Mitochondrial import receptor subunit TOM22 homolog (Tomm22), Mesocricetus auratus [A0A1U7QIW6]

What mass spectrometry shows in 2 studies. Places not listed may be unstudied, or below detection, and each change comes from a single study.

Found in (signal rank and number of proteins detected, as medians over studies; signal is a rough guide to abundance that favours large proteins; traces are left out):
* inferior colliculus	rank 490 of 5000 (1 study)
* BHK-21 cells	rank 1900 of 7000 (1 study)

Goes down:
* 4 °C cold exposure vs 37 °C, in hamster BHK-21 fibroblast cells: 1.3x (n=4)